Homo sapiens TYMP (Thymidine phosphorylase) [P19971] (entries 1 to 229 of 687)

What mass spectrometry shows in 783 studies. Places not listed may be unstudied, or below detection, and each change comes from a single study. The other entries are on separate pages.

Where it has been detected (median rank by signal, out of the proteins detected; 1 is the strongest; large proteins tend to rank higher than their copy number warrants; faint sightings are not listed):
  macrophages — rank 46 of 3600 (2 studies, 44 to 47)
  spleen — rank 45 of 3200 (1 study)
  skin organoid epidermis — rank 95 of 7100 (1 study)
  mature monocyte-derived dendritic cells (Homo sapiens with human herpesvirus 1) — rank 72 of 3800 (1 study)
  mature monocyte-derived dendritic cells (Homo sapiens with human herpesvirus 2) — rank 88 of 3800 (1 study)
  monocyte-derived mature dendritic cells — rank 94 of 3900 (1 study)
  mature monocyte-derived dendritic cells — rank 93 of 3800 (1 study)
  monocytes — rank 84 of 2900 (4 studies, 59 to 110)
  organotypic epidermis — rank 130 of 6700 (1 study)
  monocytes (Homo sapiens with Zika virus) — rank 84 of 2800 (1 study)
  monocyte-derived mature dendritic cells (Homo sapiens with Human alphaherpesvirus 1) — rank 100 of 3900 (1 study)
  monocyte-derived mature dendritic cells (Homo sapiens with Human alphaherpesvirus 2) — rank 120 of 3900 (1 study)
  microglia — rank 160 of 7200 (1 study)
  stratum corneum — rank 140 of 3500 (1 study)
  head and neck squamous cell carcinoma tumor — rank 230 of 9200 (1 study)
  ocular surface — rank 100 of 1600 (1 study)
  melanoma tumor — rank 130 of 2700 (1 study)
  Burkitt lymphoma tumor — rank 180 of 4900 (1 study)
  lung adenocarcinoma — rank 180 of 4800 (2 studies, 150 to 210)
  circulating osteoprogenitor cells — rank 140 of 2900 (1 study)
  oral squamous cell carcinoma tissue — rank 110 of 1700 (1 study)
  pleura — rank 210 of 5500 (1 study)
  lung tumor — rank 200 of 4700 (5 studies, 140 to 420)
  breast tumor — rank 170 of 3200 (9 studies, middle half 96 to 320)
  monocyte-derived dendritic cells — rank 140 of 2100 (1 study)
  liver metastasis — rank 260 of 7000 (1 study)
  melanoma — rank 260 of 6100 (2 studies, 160 to 350)
  tumor interstitial fluid — rank 120 of 1400 (2 studies, 54 to 190)
  monocyte-derived macrophages — rank 200 of 3400 (11 studies, middle half 98 to 280)
  pancreatic ductal adenocarcinoma cells — rank 130 of 1400 (1 study)
  cerebral thrombus — rank 81 of 530 (1 study)
  pancreatic tumor — rank 260 of 5100 (4 studies, 200 to 570)
  jejunal mucosa — rank 290 of 6400 (1 study)
  epidermis of skin equivalent — rank 220 of 3700 (1 study)
  SIG-M5 cells — rank 280 of 5800 (1 study)
  carotid artery — rank 170 of 2200 (1 study)
  intervertebral disc (Homo sapiens with Mycobacterium tuberculosis) — rank 140 of 1400 (1 study)
  small intestine epithelium — rank 120 of 890 (1 study)
  alveoli — rank 160 of 1400 (1 study)
  gingival crevicular fluid (Homo sapiens with microbial community) — rank 210 of 2500 (1 study)
  pancreatic tumor stroma — rank 190 of 1900 (1 study)
  induced regulatory T cells — rank 250 of 3500 (1 study)
  platelets — rank 240 of 3100 (7 studies, 160 to 670)
  skin tumor — rank 260 of 3500 (2 studies, 140 to 380)
  epithelium overlying fibroblastic foci — rank 230 of 2500 (1 study)
  abdominal aorta — rank 120 of 600 (1 study)
  tonsil — rank 290 of 3600 (2 studies)
  pancreatic tumor epithelium — rank 280 of 3200 (1 study)
  tear fluid — rank 250 of 2400 (7 studies, 220 to 450)
  SNU-387 cells — rank 410 of 6300 (2 studies, 99 to 720)
  THP-1 cells (Homo sapiens with Mycobacterium marinum) — rank 290 of 3100 (1 study)
  iPSC-derived microglia — rank 370 of 4800 (4 studies, 110 to 1100)
  OCI-AML3 cells — rank 350 of 4300 (3 studies, 340 to 1200)
  oral squamous cell carcinoma — rank 370 of 4600 (1 study)
  small airway — rank 280 of 2600 (1 study)
  MOLM-13 cells — rank 430 of 5800 (3 studies, 380 to 2100)
  gastric tumor tissue immune cells — rank 230 of 1600 (1 study)
  jejunal enterocytes — rank 440 of 6200 (1 study)
  blood platelets — rank 290 of 2600 (4 studies, 250 to 340)
  intermediate monocytes — rank 370 of 4100 (1 study)
  hepatocyte spheroids — rank 330 of 3200 (3 studies, 310 to 560)
  peripheral blood mononuclear cells — rank 460 of 5900 (5 studies, 180 to 710)
  dermis — rank 300 of 2500 (2 studies, 65 to 540)
  metastatic tumor — rank 280 of 2100 (1 study)
  upper respiratory tract swabs (Homo sapiens with Severe acute respiratory syndrome coronavirus 2) — rank 210 of 1200 (1 study)
  nasal epithelium ALI culture (Homo sapiens with Severe acute respiratory syndrome coronavirus 2) — rank 410 of 4300 (1 study)
  skin dermal-epidermal junction — rank 190 of 920 (1 study)
  carotid atherosclerotic plaque — rank 350 of 3000 (2 studies, 310 to 400)
  nasal secretions — rank 240 of 1400 (1 study)
  iPSC-derived macrophages — rank 440 of 4500 (4 studies, 140 to 600)
  tear fluid and conjunctival cells — rank 220 of 1100 (1 study)
  SCaBER cells — rank 490 of 5400 (1 study)
  bronchoalveolar lavage fluid — rank 260 of 1400 (4 studies, 240 to 560)
  gingival crevicular fluid — rank 200 of 880 (1 study)
  sonicate fluid — rank 290 of 1900 (2 studies, 250 to 330)
  gastric tumor stroma — rank 270 of 1500 (1 study)
  pancreatic cancer cell lines — rank 410 of 3500 (1 study)
  colon submucosa/wall — rank 380 of 3000 (1 study)
  pericytes (Homo sapiens with Severe acute respiratory syndrome coronavirus 2) — rank 560 of 6500 (1 study)
  gingiva — rank 260 of 1400 (1 study)
  pancreatic stroma — rank 320 of 2000 (1 study)
  colorectal tumor — rank 470 of 4000 (5 studies, 280 to 630)
  pericytes (Homo sapiens with Human immunodeficiency virus 1 with Severe acute respiratory syndrome coronavirus 2) — rank 600 of 6500 (1 study)
  skin — rank 320 of 1800 (15 studies, middle half 200 to 690)
  thyroid — rank 340 of 1900 (3 studies, 220 to 1300)
  CD34+ hematopoietic stem/progenitor cells — rank 640 of 7000 (1 study)
  arterial media — rank 200 of 670 (1 study)
  primary hepatocytes — rank 560 of 4900 (3 studies, 500 to 700)
  OKF6/TERT1 cells — rank 520 of 4100 (1 study)
  white blood cells — rank 380 of 2100 (2 studies, 160 to 590)
  ileum — rank 490 of 3500 (1 study)
  honeycomb cyst airway — rank 490 of 3500 (1 study)
  aortic valve — rank 510 of 3800 (1 study)
  gastric tumor tissue — rank 320 of 1500 (1 study)
  lung — rank 470 of 3200 (10 studies, middle half 330 to 560)
  memory T cells — rank 630 of 5500 (1 study)
  metastatic pancreatic ductal adenocarcinoma tumor — rank 720 of 7000 (1 study)
  subcutaneous adipose tissue — rank 480 of 3100 (4 studies, 340 to 560)
  rectal cancer — rank 540 of 4000 (1 study)
  ovarian tumor — rank 740 of 7300 (3 studies, 290 to 800)
  RPMI-8226 cells — rank 610 of 4900 (3 studies, 610 to 860)
  esophageal epithelium — rank 440 of 2500 (1 study)
  THP-1 macrophages (Homo sapiens with Vaccinia virus) — rank 760 of 7200 (1 study)
  bronchial epithelial cells (Homo sapiens with Severe acute respiratory syndrome coronavirus 2) — rank 660 of 5400 (1 study)
  exocrine pancreas parenchyma — rank 460 of 2500 (1 study)
  esophagus — rank 540 of 3400 (5 studies, 360 to 980)
  bronchoalveolar lavage fluid (Homo sapiens with Severe acute respiratory syndrome coronavirus 2) — rank 250 of 720 (1 study)
  nasal mucosa — rank 460 of 2400 (2 studies, 400 to 530)
  bronchial epithelial cells (Homo sapiens with Severe acute respiratory syndrome-related coronavirus) — rank 700 of 5400 (1 study)
  SW1990 cells — rank 800 of 7000 (1 study)
  thyroid gland — rank 610 of 4000 (3 studies, 240 to 660)
  dermal interstitial fluid — rank 350 of 1300 (1 study)
  MV4-11 cells — rank 780 of 6300 (6 studies, 640 to 1400)
  MDA-MB-415 cells — rank 620 of 4000 (1 study)
  ovarian carcinoma — rank 650 of 4400 (1 study)
  liver — rank 670 of 4700 (21 studies, middle half 380 to 860)
  nasal epithelium ALI culture — rank 660 of 4300 (1 study)
  glioblastoma — rank 810 of 6400 (3 studies, 560 to 2600)
  hepatocytes — rank 610 of 3500 (7 studies, 320 to 1100)
  SeAx cells — rank 600 of 3500 (1 study)
  synovial membrane — rank 870 of 7000 (1 study)
  neutrophils — rank 580 of 3100 (4 studies, 500 to 1300)
  bone marrow leukemic blasts — rank 490 of 2200 (1 study)
  pelvis bone marrow — rank 780 of 5500 (1 study)
  THP-1 macrophages — rank 680 of 4000 (10 studies, middle half 620 to 870)
  pericytes — rank 870 of 6500 (1 study)
  colon — rank 710 of 4300 (8 studies, middle half 550 to 920)
  NCI-H838 cells — rank 610 of 3100 (1 study)
  Capan-2 cells — rank 760 of 4900 (1 study)
  mitral valve — rank 590 of 3000 (1 study)
  adipose tissue mast cells — rank 600 of 3000 (1 study)
  tumor — rank 880 of 6200 (1 study)
  dental plaque (microbial community with Homo sapiens) — rank 560 of 2500 (1 study)
  distal colon — rank 440 of 1600 (1 study)
  CaOV3 cells — rank 800 of 5000 (1 study)
  liver spheroids — rank 710 of 3700 (2 studies, 580 to 840)
  RC-K8 cells — rank 1000 of 7800 (1 study)
  bile duct — rank 800 of 4600 (1 study)
  bone marrow plasma cells — rank 840 of 4900 (2 studies, 560 to 1100)
  fibroblastic foci — rank 540 of 2000 (2 studies, 460 to 620)
  colon mucosa — rank 740 of 3700 (4 studies, 700 to 760)
  DKFZ-BT40 cells — rank 910 of 5600 (1 study)
  skin mast cells — rank 660 of 2900 (1 study)
  sputum — rank 460 of 1400 (4 studies, 270 to 620)
  tumor-associated macrophages — rank 840 of 4700 (2 studies, 80 to 1600)
  DKFZ-BT66 cells — rank 940 of 5700 (1 study)
  H1944 cells — rank 640 of 2700 (1 study)
  proximal colon — rank 490 of 1600 (1 study)
  anus — rank 640 of 2600 (1 study)
  lung microvascular endothelial cells — rank 860 of 4600 (1 study)
  bronchial epithelial cells — rank 860 of 4600 (2 studies, 850 to 880)
  synovial fluid — rank 280 of 490 (1 study)
  NCI-H2030 cells — rank 970 of 5600 (2 studies, 800 to 1100)
  urinary bladder — rank 720 of 3100 (2 studies, 570 to 860)
  vagina (microbial community with Homo sapiens) — rank 300 of 520 (1 study)
  mammary gland — rank 410 of 950 (1 study)
  breast — rank 630 of 2300 (6 studies, 360 to 730)
  inner limiting membrane — rank 350 of 670 (1 study)
  nucleus pulposus — rank 390 of 830 (1 study)
  saliva — rank 380 of 810 (6 studies, 190 to 670)
  urine — rank 640 of 2300 (3 studies, 480 to 1400)
  skin-derived mast cells — rank 870 of 4100 (1 study)
  mobilized peripheral blood CD34+ cells — rank 1200 of 8300 (1 study)
  lung alveoli — rank 560 of 1700 (1 study)
  mural thrombus — rank 570 of 1700 (1 study)
  cultured cancer cells — rank 1300 of 8300 (1 study)
  blood neutrophils — rank 860 of 3800 (9 studies, middle half 640 to 1200)
  bone marrow — rank 860 of 3800 (2 studies, 650 to 1100)
  regulatory T cells — rank 780 of 3100 (1 study)
  sural nerve — rank 430 of 920 (1 study)
  cartilage chondrocytes — rank 800 of 3100 (1 study)
  activated CD4+ T cells — rank 850 of 3400 (1 study)
  pancreatic neuroendocrine neoplasm — rank 1200 of 7000 (1 study)
  renal proximal tubular epithelial cells — rank 1300 of 7500 (1 study)
  drain fluid — rank 560 of 1500 (1 study)
  mature scar — rank 550 of 1400 (1 study)
  Mono-Mac-6 cells — rank 1100 of 6000 (1 study)
  mammary xenograft tumor (Homo sapiens with Mus musculus) — rank 1300 of 8100 (1 study)
  CD4+ CAR-T cells — rank 1100 of 5100 (1 study)
  surgical drain fluid — rank 610 of 1700 (1 study)
  cultured adipocytes — rank 1200 of 6000 (1 study)
  renal proximal tubular epithelial cells (Homo sapiens with BK polyomavirus) — rank 1300 of 7500 (1 study)
  thoracic aorta — rank 1200 of 6800 (1 study)
  visceral adipose tissue — rank 710 of 2300 (3 studies, 420 to 950)
  lymph node perfusate — rank 580 of 1500 (1 study)
  peripheral blood leukemia cells — rank 1100 of 5600 (3 studies, 850 to 1700)
  uterine fluid — rank 750 of 2400 (1 study)
  leukocytes — rank 450 of 880 (1 study)
  MDA-MB-436 cells — rank 620 of 1600 (1 study)
  SUM159PT cells — rank 1200 of 5600 (5 studies, 700 to 3600)
  epidermal keratinocytes — rank 790 of 2600 (2 studies, 590 to 990)
  skull bone marrow — rank 1000 of 4300 (1 study)
  air-liquid interface bronchial epithelial cultures (Homo sapiens with Rhinovirus C) — rank 690 of 1900 (1 study)
  placenta barrier model — rank 1300 of 7000 (1 study)
  lymph node — rank 710 of 2000 (1 study)
  terminal ileum — rank 620 of 1500 (1 study)
  synovial fibroblasts — rank 1000 of 4100 (2 studies, 640 to 1400)
  keratinocytes — rank 1000 of 4200 (4 studies, 810 to 1800)
  H1299 cells — rank 1200 of 5700 (2 studies, 1100 to 1400)
  epidermis — rank 740 of 2100 (4 studies, 480 to 1300)
  MM6 cells — rank 1300 of 5900 (1 study)
  inner annulus fibrosus — rank 520 of 970 (1 study)
  intestine — rank 810 of 2400 (2 studies, 370 to 1300)
  glomeruli — rank 670 of 1600 (3 studies, 480 to 1500)
  lymphoblastoid cells — rank 1000 of 3600 (2 studies, 910 to 1100)
  right ventricle myocardium — rank 880 of 2600 (1 study)
  glioblastoma tumor — rank 960 of 3100 (1 study)
  B cells — rank 920 of 2900 (3 studies, 440 to 2200)
  blood plasma — rank 480 of 800 (2 studies, 130 to 840)
  colorectal adenoma — rank 1200 of 5200 (2 studies, 1200 to 1300)
  epiretinal membrane — rank 590 of 1200 (1 study)
  THP-1 cells (Homo sapiens with Semliki Forest virus) — rank 1200 of 4900 (1 study)
  luminal progenitor cells — rank 1300 of 5800 (1 study)
  meibomian gland carcinoma cells — rank 1100 of 3800 (1 study)
  infrarenal aorta — rank 850 of 2300 (1 study)
  kidney — rank 1000 of 3600 (6 studies, 270 to 1600)
  occipital artery — rank 1100 of 4200 (1 study)
  chronic lymphocytic leukemia cells — rank 1100 of 3800 (3 studies, 1000 to 1200)
  femoral artery — rank 1100 of 3600 (1 study)
  heart left ventricle — rank 1300 of 5500 (3 studies, 1200 to 1800)
  AML blasts — rank 1400 of 5800 (2 studies, 660 to 2100)
  A-498 cells — rank 1300 of 5300 (2 studies, 1200 to 1400)
  glomerulus — rank 720 of 1400 (3 studies, 300 to 900)
  bile — rank 850 of 2000 (2 studies, 520 to 1200)
  CD4+ T cells — rank 1400 of 5300 (2 studies, 1100 to 1600)
  decidua — rank 820 of 1900 (1 study)
  articular chondrocytes — rank 1600 of 7200 (1 study)
  SK-BR-3 cells — rank 1400 of 5600 (3 studies, 640 to 2000)
  ascending colon — rank 910 of 2300 (1 study)